# Serine/threonine-protein phosphatase 2A 56 kDa regulatory subunit (CTHT_0061290), Chaetomium thermophilum [G0SF98]

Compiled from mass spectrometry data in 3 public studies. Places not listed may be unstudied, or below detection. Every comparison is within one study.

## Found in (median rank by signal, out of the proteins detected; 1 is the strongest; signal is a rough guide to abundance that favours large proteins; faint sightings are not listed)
- mycelium — #1600 of 3700 (1 study)
- cultured cells — #2400 of 5000 (1 study)

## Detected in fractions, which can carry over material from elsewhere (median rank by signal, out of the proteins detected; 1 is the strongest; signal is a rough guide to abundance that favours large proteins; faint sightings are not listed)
- cultured cells, high-molecular-weight SEC fractions — #680 of 3000 (1 study)